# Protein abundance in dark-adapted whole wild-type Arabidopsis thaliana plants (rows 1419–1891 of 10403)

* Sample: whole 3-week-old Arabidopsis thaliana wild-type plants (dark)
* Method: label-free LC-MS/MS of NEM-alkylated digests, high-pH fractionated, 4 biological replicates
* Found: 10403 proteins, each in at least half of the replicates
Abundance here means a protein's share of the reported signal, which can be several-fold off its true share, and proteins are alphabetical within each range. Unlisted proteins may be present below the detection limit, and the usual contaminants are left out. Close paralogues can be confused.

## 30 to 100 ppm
Gene,Description
AAO2,Indole-3-acetaldehyde oxidase
AARE,Acylamino-acid-releasing enzyme
ABCG36,ABC transporter G family member 36
ACO3,"Aconitate hydratase 3, mitochondrial"
AGAL1,Alpha-galactosidase 1
AGAL3,Alpha-galactosidase 3
AGD8,Probable ADP-ribosylation factor GTPase-activating protein AGD8
AHL5,AT-hook motif nuclear-localized protein 5
AIR12,Auxin-induced in root cultures protein 12
ALDH11A3,NADP-dependent glyceraldehyde-3-phosphate dehydrogenase
ALDH2B4,"Aldehyde dehydrogenase family 2 member B4, mitochondrial"
ANN2,Annexin D2
AP22.13,Tetratricopeptide repeat (TPR)-like superfamily protein
APK1,"Adenylyl-sulfate kinase 1, chloroplastic"
ARPC4,Actin-related protein 2/3 complex subunit 4
ASP2,"Aspartate aminotransferase, cytoplasmic isozyme 1"
At1g01080,RNA-binding (RRM/RBD/RNP motifs) family protein
At1g03230,Eukaryotic aspartyl protease family protein
AT1G03350,BSD domain-containing protein
At1g07830,Large ribosomal subunit protein uL29m
At1g08880,Probable histone H2AXa
At1g11480,At1g11480/T23J18_15
At1g11930,Pyridoxal phosphate homeostasis protein
At1g13930,Nodulin-related protein 2
At1g14810,aspartate-semialdehyde dehydrogenase
At1g20760,Calcium-binding EF hand family protein
AT1G21080,DNAJ heat shock N-terminal domain-containing protein
At1g21350,thioredoxin-dependent peroxiredoxin
At1g21440,At1g21440
At1g23100,GroES-like family protein
At1g23130,At1g23130/T26J12_10
AT1G24160,F3I6.9 protein
At1g24360,"3-oxoacyl-[acyl-carrier-protein] reductase, chloroplastic"
At1g27385,Phosphoribosylformylglycinamidine synthase
At1g33680,KH domain-containing protein
AT1G33770,Protein kinase superfamily protein
At1g48650,RNA helicase
At1g49140,NADH dehydrogenase [ubiquinone] 1 beta subcomplex subunit 10-A
At1g51650,"ATP synthase subunit epsilon, mitochondrial"
At1g55450,At1g55450/T5A14_14
At1g56050,Obg-like ATPase 1
AT1G63290,Ribulose-phosphate 3-epimerase
At1g64330,At1g64330
At1g65010,"Putative WEB family protein At1g65010, chloroplastic"
At1g66940,non-specific serine/threonine protein kinase
At1g67350,At1g67350
At1g70200,RNA-binding (RRM/RBD/RNP motifs) family protein
AT1G70570,Anthranilate phosphoribosyltransferase
At1g73110/F3N23_39,"Ribulose bisphosphate carboxylase/oxygenase activase, chloroplastic"
At1g76200,NADH dehydrogenase [ubiquinone] 1 beta subcomplex subunit 2
At1g78915,Tetratricopeptide repeat (TPR)-like superfamily protein
At2g01630,"Glucan endo-1,3-beta-glucosidase 3"
At2g05830,Methylthioribose-1-phosphate isomerase
At2g19680,Copia-like retroelement pol polyprotein
At2g20280,Zinc finger CCCH domain-containing protein 21
At2g23820,5'-deoxynucleotidase
At2g25800,Elongation factor Ts (DUF810)
At2g26210,Ankyrin repeat family protein
At2g26920,At2g26920
At2g27680,At2g27680/F15K20.22
At2g28790,Pathogenesis-related thaumatin superfamily protein
At2g32450,Uncharacterized TPR repeat-containing protein At2g32450
At2g32600,At2g32600/T26B15.16
At2g33845,Expressed protein
At2g34310,PEST proteolytic signal-containing nuclear protein
At2g34510,Uncharacterized protein At2g34510
At2g35830,AT2G35830 protein
At2g36410,RAB6-interacting golgin
At2g37400,At2g37400
AT2G44640,Expressed protein
AT2G45060,Alanine-tRNA ligase
AT3G01060,Lysine-tRNA ligase
At3g01790,At1g01640
At3g02760,"Histidine--tRNA ligase, cytoplasmic"
At3g02880,Probable inactive receptor kinase At3g02880
At3g03980,"NADPH-dependent aldehyde reductase-like protein, chloroplastic"
AT3G07660,Flocculation protein (DUF1296)
At3g10300,Calcium-binding EF-hand family protein
At3g10310,P-loop nucleoside triphosphate hydrolases superfamily protein with CH (Calponin Homology) domain-containing protein
At3g11450,DnaJ and Myb-like DNA-binding domain-containing protein
At3g11710,"Lysine--tRNA ligase, cytoplasmic"
At3g11930,AT3G11930 protein
At3g12345,FKBP-type peptidyl-prolyl cis-trans isomerase
At3g13160,Small ribosomal subunit protein mS79 (rPPR3b)
At3g15020,"Malate dehydrogenase 2, mitochondrial"
At3g16230,Eukaryotic LigT
At3g26380,Alpha-galactosidase
At3g26700,Protein kinase superfamily protein
At3g26720,Alpha-mannosidase At3g26720
At3g28040,Probably inactive leucine-rich repeat receptor-like protein kinase At3g28040
At3g32930,"6,7-dimethyl-8-ribityllumazine synthase"
At3g47910,Ubiquitin carboxyl-terminal hydrolase-related protein
At3g51140,DnaJ (DUF3353)
At3g57170,N-acetylglucosaminyl transferase component family protein / Gpi1 family protein
At4g01037,"Protein WHAT'S THIS FACTOR 1 homolog, chloroplastic"
At4g03150,AT4g03150/F4C21_7
At4g05400,At4g05400
At4g08310,DNA ligase
At4g11175,"Translation initiation factor IF-1, chloroplastic"
At4g12640,RNA recognition motif (RRM)-containing protein
At4g12750,Homeodomain-like transcriptional regulator
At4g13720,Inosine triphosphate pyrophosphatase
At4g18070,AT4G18070 protein
AT4G18440,Adenylosuccinate lyase
At4g18970,GDSL-like Lipase/Acylhydrolase superfamily protein
At4g21660,Proline-rich spliceosome-associated (PSP) family protein
At4g22360,SWIB complex BAF60b domain-containing protein
At4g24330,At4g24330
At4g24350,Phosphorylase superfamily protein
At4g26555,peptidylprolyl isomerase
At4g29520,Nucleophosmin
At4g31140,"Glucan endo-1,3-beta-glucosidase 5"
At4g32605,AT4G32605 protein
At4g32760,ENTH/VHS/GAT family protein
At4g33690,At4g33690
At4g36140,Disease resistance protein (TIR-NBS-LRR class)
At4g36750,Probable NAD(P)H dehydrogenase (quinone) FQR1-like 2
At4g36945,PLC-like phosphodiesterases superfamily protein
AT4G38370,Phosphoglycerate mutase family protein
At4g39150,AT4g39150/T22F8_50
At4g39280,phenylalanine--tRNA ligase
At5g02050,At5g02050
At5g02570,Histone H2B.9
At5g02740,At5g02740
At5g08100,Isoaspartyl peptidase/L-asparaginase 1
At5g08530,"NADH dehydrogenase [ubiquinone] flavoprotein 1, mitochondrial"
At5g09510,Ribosomal protein S19 family protein
At5g10920,"Argininosuccinate lyase, chloroplastic"
At5g12950,Proline-tRNA ligase (DUF1680)
AT5G13040,Selenoprotein O
At5g13560,At5g13560
At5g14170,SWI/SNF complex component SNF12 homolog
At5g14540,AT5G14540 protein
At5g14790,ARM repeat superfamily protein
At5g16590,Probable inactive receptor kinase At5g16590
At5g16730,"WEB family protein At5g16730, chloroplastic"
At5g19440,At5g19440
At5g24165,At5g24165
At5g25940,Early nodulin-like protein
At5g36230,ARM repeat superfamily protein
At5g47890,NADH dehydrogenase [ubiquinone] 1 alpha subcomplex subunit 2
At5g48480,Uncharacterized protein At5g48480
At5g48960,"HAD-superfamily hydrolase, subfamily IG, 5'-nucleotidase"
At5g53850,Probable bifunctional methylthioribulose-1-phosphate dehydratase/enolase-phosphatase E1
At5g55070,"Dihydrolipoyllysine-residue succinyltransferase component of 2-oxoglutarate dehydrogenase complex 1, mitochondrial"
At5g59460,At5g59460
At5g59910,Histone H2B.11
At5g64460,Phosphoglycerate mutase-like protein 1
At5g65840,Thioredoxin superfamily protein
ATE1,ATPase E1
ATERDJ2B,DnaJ / Sec63 Brl domains-containing protein
ATP4,ATP synthase protein MI25
AtSLP1,SPFH/Band 7/PHB domain-containing membrane-associated protein family
ATSTE24,CAAX prenyl protease
AVP1,Pyrophosphate-energized vacuolar membrane proton pump 1
AXS1,UDP-D-apiose/UDP-D-xylose synthase 1
AXS2,UDP-D-apiose/UDP-D-xylose synthase 2
BOLA1,"Protein BOLA1, chloroplastic"
BSD2,"Protein BUNDLE SHEATH DEFECTIVE 2, chloroplastic"
C50,Chaperone protein dnaJ 50
CAC2,"Biotin carboxylase, chloroplastic"
CAD9,Probable cinnamyl alcohol dehydrogenase 9
CAM5,Calmodulin 5
CARA,"Carbamoyl phosphate synthase small chain, chloroplastic"
CARB,"Carbamoyl phosphate synthase arginine-specific large chain, chloroplastic"
CAT1,Catalase-1
CB5-B,Cytochrome B5 isoform B
CCaP1,Cytosolic calcium-binding protein 1
CCT1,T-complex protein 1 subunit alpha
CCT3,T-complex protein 1 subunit gamma
CCT7,T-complex protein 1 subunit eta
CDC48A,Cell division control protein 48 homolog A
CDI,Nucleotide-diphospho-sugar transferases superfamily protein
CDKA-1,Cyclin-dependent kinase A-1
CDSP32,"Thioredoxin-like protein CDSP32, chloroplastic"
CGR3,Probable pectin methylesterase CGR3
CHI1,Chalcone--flavanone isomerase 1
CHL,Chloroplastic lipocalin
CHLD,"Magnesium-chelatase subunit ChlD, chloroplastic"
CHLM,Magnesium-protoporphyrin IX methyltransferase
CHMP1B,ESCRT-related protein CHMP1B
CIP111,Calmodulin-interacting protein 111
CIP7,COP1-interacting protein 7
CJD1,"Protein CHLOROPLAST J-LIKE DOMAIN 1, chloroplastic"
CLPP3,"ATP-dependent Clp protease proteolytic subunit 3, chloroplastic"
COB,COBRA-like protein
CPFTSY,"Cell division protein FtsY homolog, chloroplastic"
CPK2,Calcium-dependent protein kinase 2
CPK28,Calcium-dependent protein kinase 28
CPLS1,"ATP-dependent Clp protease adapter protein CLPS1, chloroplastic"
CRRSP55,Cysteine-rich repeat secretory protein 55
CRS2B,"Chloroplastic group IIB intron splicing facilitator CRS2-B, chloroplastic"
CRWN1,Protein CROWDED NUCLEI 1
CSN4,COP9 signalosome complex subunit 4
CSP3,Cold shock domain-containing protein 3
CURT1D,CURVATURE THYLAKOID 1D-like protein
CYC1-1,"Cytochrome c1 1, heme protein, mitochondrial"
CYC1-2,"Cytochrome c1 2, heme protein, mitochondrial"
CYCLASE1,Cyclase-like protein 1
CYCT1-5,Cyclin-T1-5
CYP18-1,Peptidyl-prolyl cis-trans isomerase CYP18-1
CYP19-2,Peptidyl-prolyl cis-trans isomerase CYP19-2
CYP26-2,"Peptidyl-prolyl cis-trans isomerase CYP26-2, chloroplastic"
CYP28,"Peptidyl-prolyl cis-trans isomerase CYP28, chloroplastic"
CYP724A1,"Cytochrome P450, family 724, subfamily A, polypeptide 1"
CYTB5-C,Cytochrome B5 isoform C
DAP,"LL-diaminopimelate aminotransferase, chloroplastic"
DCL,"Protein DCL homolog, chloroplastic"
DEGP1,"Protease Do-like 1, chloroplastic"
DHAD,"Dihydroxy-acid dehydratase, chloroplastic"
dl3250c,AT4g14420/dl3250c
dl3725w,Cytochrome P450 like protein
DRP1C,Phragmoplastin DRP1C
DRP1E,Phragmoplastin DRP1E
DXR,"1-deoxy-D-xylulose 5-phosphate reductoisomerase, chloroplastic"
EBM,Mannosylglycoprotein endo-beta-mannosidase
EMB2107,"26S proteasome regulatory subunit, putative (RPN5)"
EMB3142,Nuclear pore complex protein (DUF3414)
EMB3147,[acyl-carrier-protein] S-malonyltransferase
EMB506,"Ankyrin repeat domain-containing protein EMB506, chloroplastic"
ERDJ3B,DnaJ protein ERDJ3B
ESD4,Ubiquitin-like-specific protease ESD4
EX2,"Protein EXECUTER 2, chloroplastic"
F13M7.16,F13M7.16 protein
F17A17.37,F17A17.37 protein
F22G10.1,K+-H+ exchange-like protein
F24K9.17,Small nuclear ribonucleoprotein G
F6I1.17,7-dehydrocholesterol reductase-like protein
FAX2,"Protein FATTY ACID EXPORT 2, chloroplastic"
FAX3,"Protein FATTY ACID EXPORT 3, chloroplastic"
FER1,"Ferritin-1, chloroplastic"
FIM5,Fimbrin-5
FIP37,FKBP12-interacting protein of 37 kDa
FKBP17-1,"Peptidyl-prolyl cis-trans isomerase FKBP17-1, chloroplastic"
FKBP53,Peptidyl-prolyl cis-trans isomerase FKBP53
FLR1,Leucine-rich repeat protein FLOR 1
FPP3,Filament-like plant protein 3
FSD3,"Superoxide dismutase [Fe] 3, chloroplastic"
FTRA1,"Ferredoxin-thioredoxin reductase subunit A1, chloroplastic"
FTSH5,"ATP-dependent zinc metalloprotease FTSH 5, chloroplastic"
GAMMACA3,"Gamma carbonic anhydrase 3, mitochondrial"
GAPC1,"Glyceraldehyde-3-phosphate dehydrogenase GAPC1, cytosolic"
GATB,"Glutamyl-tRNA(Gln) amidotransferase subunit B, chloroplastic/mitochondrial"
GC5,Golgin Putative 5
GET3A,ATPase GET3A
GLN1-3,Glutamine synthetase cytosolic isozyme 1-3
GLX1,Lactoylglutathione lyase GLX1
GNAT8,GCN5-related N-acetyltransferase 8
GPP2,(DL)-glycerol-3-phosphatase 2
GRF12,14-3-3-like protein GF14 iota
GRXC2,Glutaredoxin-C2
GRXC5,"Glutaredoxin-C5, chloroplastic"
GRXS12,"Monothiol glutaredoxin-S12, chloroplastic"
GSA1,"Glutamate-1-semialdehyde 2,1-aminomutase 1, chloroplastic"
GSTT1,Glutathione S-transferase T1
GSTU13,Glutathione S-transferase U13
HIPL1,HIPL1 protein
HIR3,Hypersensitive-induced response protein 3
HIRD11,Dehydrin HIRD11
HISN1A,"ATP phosphoribosyltransferase 1, chloroplastic"
HISN2,"Histidine biosynthesis bifunctional protein hisIE, chloroplastic"
HLB1,Protein HLB1
HLP,Large ribosomal subunit protein uL14mz
HPCA1,Leucine-rich repeat receptor protein kinase HPCA1
HSD3,11-beta-hydroxysteroid dehydrogenase-like 3
HSP70-1,Heat shock 70 kDa protein 1
HSP70-10,"Heat shock 70 kDa protein 10, mitochondrial"
HSP70-17,Heat shock 70 kDa protein 17
HSP70-3,Heat shock 70 kDa protein 3
IF3-4,"Translation initiation factor IF3-4, chloroplastic"
IIL1,"3-isopropylmalate dehydratase large subunit, chloroplastic"
ILL4,IAA-amino acid hydrolase ILR1-like 4
IMPA1,Importin subunit alpha-1
IMPA4,Importin subunit alpha-4
IPK2a,Inositol polyphosphate multikinase alpha
IPP1,"Isopentenyl-diphosphate Delta-isomerase I, chloroplastic"
IVD,"Isovaleryl-CoA dehydrogenase, mitochondrial"
KDSA1,2-dehydro-3-deoxyphosphooctonate aldolase 1
KIN10,SNF1-related protein kinase catalytic subunit alpha KIN10
LA1,La protein 1
LARP6B,La-related protein 6B
LETM2,Mitochondrial proton/calcium exchanger protein
LHCA5,"Photosystem I chlorophyll a/b-binding protein 5, chloroplastic"
LOX1,Linoleate 9S-lipoxygenase 1
LPA1,"Protein LOW PSII ACCUMULATION 1, chloroplastic"
LPA2,Protein LPA2
LTPG1,Non-specific lipid transfer protein GPI-anchored 1
MBF1A,Multiprotein-bridging factor 1a
MBG8.1,Trafficking protein particle complex subunit
MBG8.21,AT5g54940/MBG8_21
MBS2,Protein METHYLENE BLUE SENSITIVITY 2
MCL19.3,"Crooked neck protein, putative / cell cycle protein"
MEE13.8,P-loop containing nucleoside triphosphate hydrolases superfamily protein
MHF15.5,At5g06430
MJB21.9,"glucan endo-1,3-beta-D-glucosidase"
MNJ8.18,AT5g37360/MNJ8_150
MPA24.11,At5g65760
MPO12.160,A-kinase anchor-like protein
MPP10,M phase phosphoprotein 10
MRF3,MA3 DOMAIN-CONTAINING TRANSLATION REGULATORY FACTOR 3
MRG21.7,AT5g62650/MRG21_7
MRPL11,Large ribosomal subunit protein uL11m
MSRB3,Peptide methionine sulfoxide reductase B3
MTN1,5'-methylthioadenosine nucleosidase
MUB3.19,Ribosomal protein L18e/L15 superfamily protein
MUL3.6,Nucleolar/coiled-body phosphoprotein
MZB10.8,8-amino-7-oxononanoate synthase
NAD-ME2,"NAD-dependent malic enzyme 2, mitochondrial"
ndhK,"NAD(P)H-quinone oxidoreductase subunit K, chloroplastic"
NEET,CDGSH iron-sulfur domain-containing protein NEET
NFYC4,Nuclear transcription factor Y subunit C-4
NIG,At4g13350
NOP5-1,Probable nucleolar protein 5-1
NOP5-2,Probable nucleolar protein 5-2
NRPB2,DNA-directed RNA polymerase II subunit 2
NRS/ER,"Bifunctional dTDP-4-dehydrorhamnose 3,5-epimerase/dTDP-4-dehydrorhamnose reductase"
NTF2,Nuclear transport factor 2
NUP1,Nuclear pore complex protein NUP1
NUP50A,Nuclear pore complex protein NUP50A
NUP50B,Nuclear pore complex protein NUP50B
NUP62,Nuclear pore complex protein NUP62
OASC,"Cysteine synthase, mitochondrial"
OCP3,Protein OVEREXPRESSOR OF CATIONIC PEROXIDASE 3
OHP1,"Light-harvesting complex-like protein OHP1, chloroplastic"
OTU5,OVARIAN TUMOR DOMAIN-containing deubiquitinating enzyme 5
OVA4,"Tryptophan--tRNA ligase, chloroplastic/mitochondrial"
P4H5,Prolyl 4-hydroxylase 5
PAE11,Pectin acetylesterase 11
PAM68,PAM68-like protein (DUF3464)
PATL1,Patellin-1
PDC2,Pyruvate decarboxylase 2
PDE327,FAD/NAD(P)-binding oxidoreductase family protein
PDH-E1 ALPHA,"Pyruvate dehydrogenase E1 component subunit alpha-3, chloroplastic"
PDIL5-3,Protein disulfide-isomerase 5-3
PER30,Peroxidase 30
PER33,Peroxidase 33
PER67,Peroxidase 67
PEX14,Peroxisomal membrane protein PEX14
PFD2,Prefoldin subunit 2
PFD5,Prefoldin subunit 5
PFK2,ATP-dependent 6-phosphofructokinase 2
PGD2,"6-phosphogluconate dehydrogenase, decarboxylating 2"
PGM2,"Probable 2,3-bisphosphoglycerate-independent phosphoglycerate mutase 2"
PHB1,"Prohibitin-1, mitochondrial"
PHB2,"Prohibitin-2, mitochondrial"
PHOS34,Universal stress protein PHOS34
PHS2,"Alpha-glucan phosphorylase 2, cytosolic"
PIP1-2,Aquaporin PIP1-2
PIP2-7,Aquaporin PIP2-7
PMEPCRA,Pectinesterase
PNM1,Small ribosomal subunit protein mL104 (rPPR9)
PNSL4,"Photosynthetic NDH subunit of lumenal location 4, chloroplastic"
POP2,"Gamma-aminobutyrate transaminase POP2, mitochondrial"
PPA2,Soluble inorganic pyrophosphatase 2
PPD1,"PsbP domain-containing protein 1, chloroplastic"
PPD2,"PsbP domain-containing protein 2, chloroplastic"
PPD5,PsbP domain protein (Mog1/PsbP/DUF1795-like photosystem II reaction center PsbP family protein)
PPOX1,"Protoporphyrinogen oxidase 1, chloroplastic"
PRDA1,"Protein PEP-RELATED DEVELOPMENT ARRESTED 1, chloroplastic"
PRF3,Profilin-3
PRORS-CYT,proline--tRNA ligase
PROT2,Proline transporter 2
PSL4,Glucosidase 2 subunit beta
PSRP6,Plastid-specific 50S ribosomal protein 6
PTAC12,"Protein PLASTID TRANSCRIPTIONALLY ACTIVE 12, chloroplastic"
PTAC7,Protein PLASTID TRANSCRIPTIONALLY ACTIVE 7
PUB4,RING-type E3 ubiquitin transferase
PUMP1,Mitochondrial uncoupling protein 1
PUR5,"Phosphoribosylformylglycinamidine cyclo-ligase, chloroplastic"
PUX1,Plant UBX domain-containing protein 1
PVA12,Vesicle-associated protein 1-2
PVA41,Vesicle-associated protein 4-1
PYL1,Abscisic acid receptor PYL1
PYR4,"Dihydroorotase, mitochondrial"
RAD52-2,"DNA repair RAD52-like protein 2, chloroplastic"
RAN1,GTP-binding nuclear protein Ran-1
RAP2-10,Ethylene-responsive transcription factor RAP2-10
RBG6,Small ribosomal subunit protein mS86
RBP45A,Polyadenylate-binding protein RBP45A
RCE1,NEDD8-conjugating enzyme Ubc12
REC1,Tetratricopeptide repeat (TPR)-like superfamily protein
RER1,"Protein RETICULATA-RELATED 1, chloroplastic"
RF9,Probable disease resistance protein RF9
RFC3,"Protein REGULATOR OF FATTY ACID COMPOSITION 3, chloroplastic"
RGP1,UDP-arabinopyranose mutase 1
RGP2,UDP-arabinopyranose mutase 2
RH10,DEAD-box ATP-dependent RNA helicase 10
RH15,DEAD-box ATP-dependent RNA helicase 15
RH39,DEAD-box ATP-dependent RNA helicase 39
RH8,DEAD-box ATP-dependent RNA helicase 8
RHF2A,RING-H2 group F2A
RLK902,Probable inactive receptor kinase RLK902
RLP48,Receptor-like protein 48
RNS2,Ribonuclease 2
RNU1,U1 small nuclear ribonucleoprotein 70 kDa
ROQH,At4g31530
RPH1,Resistance to phytophthora 1
RPL24A,Large ribosomal subunit protein eL24z
RPL7A,Large ribosomal subunit protein uL30z
RPN13,26S proteasome regulatory subunit RPN13
RPS11B,Small ribosomal subunit protein uS17y
RPS12,Small ribosomal subunit protein uS12m
RPS3A,Small ribosomal subunit protein uS3z
RPS3B,Small ribosomal subunit protein uS3y
RS2Z33,Serine/arginine-rich splicing factor RS2Z33
RSZ22A,Serine/arginine-rich splicing factor RSZ22A
RUB1,Ubiquitin-NEDD8-like protein RUB1
RUXF,Sm protein F
RZ1C,Glycine-rich RNA-binding protein RZ1C
SAM1,S-adenosylmethionine synthase 1
SAR1A,Small COPII coat GTPase SAR1A
SAR1B,Small COPII coat GTPase SAR1B
SBE2.2,"1,4-alpha-glucan-branching enzyme 2-2, chloroplastic/amyloplastic"
SBP2,Selenium-binding protein 2
SBT1.4,Subtilisin-like protease SBT1.4
SBT1.7,Subtilisin-like protease SBT1.7
SBT3.13,Subtilisin-like protease SBT3.13
SCL30,Serine/arginine-rich SC35-like splicing factor SCL30
SCP2,Sterol carrier protein 2
SCPL42,Serine carboxypeptidase-like 42
SCR,Protein SCARECROW
SDF2,Stromal cell-derived factor 2-like protein
SDH7B,"Succinate dehydrogenase subunit 7B, mitochondrial"
SEC221,25.3 kDa vesicle transport protein SEC22-1
SFGH,S-formylglutathione hydrolase
SH3P1,SH3 domain-containing protein 1
SHM2,"Serine hydroxymethyltransferase 2, mitochondrial"
SHM3,"Serine hydroxymethyltransferase 3, chloroplastic"
SKIP,SNW/SKI-interacting protein
SKP1B,SKP1-like protein 1B
SLY1,SEC1 family transport protein SLY1
SOT17,Cytosolic sulfotransferase 17
SPDSYN2,Spermidine synthase 2
SRC2,Protein SRC2 homolog
SSL12,Protein STRICTOSIDINE SYNTHASE-LIKE 12
STR1,"Thiosulfate/3-mercaptopyruvate sulfurtransferase 1, mitochondrial"
STR11,"Rhodanese-like domain-containing protein 11, chloroplastic"
STR16,"Thiosulfate sulfurtransferase 16, chloroplastic"
SYP32,Syntaxin of plants 32
T1B9.26,PPPDE putative thiol peptidase family protein
T1K7.8,Peptidyl-prolyl cis-trans isomerase
T6H20.20,Mitochondrial transcription termination factor family protein
TAF2,Transcription initiation factor TFIID subunit 2
TBL12,Protein trichome birefringence-like 12
TIC214,Protein TIC 214
TIF3H1,Eukaryotic translation initiation factor 3 subunit H
TIF3I1,Eukaryotic translation initiation factor 3 subunit I
TIG,"Trigger factor-like protein TIG, Chloroplastic"
TIM17-2,Mitochondrial import inner membrane translocase subunit TIM17-2
TIM22-2,Chloroplastic import inner membrane translocase subunit TIM22-2
TLL1,Triacylglycerol lipase-like 1
TMK3,Receptor-like kinase TMK3
TOC34,"Translocase of chloroplast 34, chloroplastic"
TOM20-3,Mitochondrial import receptor subunit TOM20-3
TRM9,tRNA (carboxymethyluridine(34)-5-O)-methyltransferase
TS1,"Threonine synthase 1, chloroplastic"
UBA2A,UBP1-associated protein 2A
UGT74C1,UDP-glycosyltransferase 74C1
UGT76B1,UDP-glycosyltransferase 76B1
UXS3,UDP-glucuronate decarboxylase
VDAC1,Mitochondrial outer membrane protein porin 1
VDE1,"Violaxanthin de-epoxidase, chloroplastic"
VHA-H,V-type proton ATPase subunit H
VP22-1,Vacuolar protein sorting-associated protein 22 homolog 1
VPS24-1,Vacuolar protein sorting-associated protein 24 homolog 1
VPS32.2,Vacuolar protein sorting-associated protein 32 homolog 2
WHY1,"Single-stranded DNA-binding protein WHY1, chloroplastic"
WLIM1,LIM domain-containing protein WLIM1
XI-H,Myosin-14
XTH24,Xyloglucan endotransglucosylase/hydrolase protein 24
XYLA,Xylose isomerase
YKT61,SNARE-like superfamily protein
YMF19,ATP synthase protein YMF19